# speC – ornithine decarboxylase in Pseudomonas aeruginosa

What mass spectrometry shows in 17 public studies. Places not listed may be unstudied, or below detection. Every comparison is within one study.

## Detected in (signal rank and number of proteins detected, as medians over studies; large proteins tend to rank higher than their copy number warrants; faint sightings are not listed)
• pellicle biofilm | rank 60 of 1800 (1 study)
• cultured cells (Pseudomonas aeruginosa with Pseudomonas phage phiKZ) | rank 250 of 3000 (2 studies, 200 to 300)
• cultured cells (Pseudomonas aeruginosa with Pseudomonas phage WCHPA-P1) | rank 410 of 3400 (1 study)
• cultured cells | rank 390 of 2800 (13 studies, middle half 270 to 550)
• intracellular in epithelial cells (Pseudomonas aeruginosa with Homo sapiens) | rank 1300 of 4200 (1 study)

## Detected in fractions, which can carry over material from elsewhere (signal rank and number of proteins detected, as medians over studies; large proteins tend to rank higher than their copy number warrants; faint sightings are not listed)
• cultured cells, soluble fraction | rank 370 of 2200 (1 study)
• cultured cells, cell surface | rank 260 of 930 (1 study)

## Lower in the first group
• Pseudomonas aeruginosa clinical isolate LESB58 grown in cation-adjusted Mueller-Hinton broth | carbenicillin (4 h) vs untreated 4 h control | 1.7-fold (n=4)
• Pseudomonas aeruginosa cultured in LB medium to early stationary phase | oxaborole-resistant mutant 5 vs wild type | 1.6-fold (n=4)
• Pseudomonas aeruginosa cultured in LB medium to early stationary phase | oxaborole-resistant mutant 7 vs wild type | 1.6-fold (n=4)
• Pseudomonas aeruginosa cultured in LB medium to early stationary phase | oxaborole-resistant mutant 10 vs wild type | 1.7-fold (n=4)
• Pseudomonas aeruginosa cultured in LB medium to early stationary phase | oxaborole-resistant mutant 11 vs wild type | 1.7-fold (n=4)
• Pseudomonas aeruginosa UCBPP-PA14 cells in MOPS minimal medium | nutrient-replete growth vs 48 h nitrogen starvation | 3.2-fold (n=4)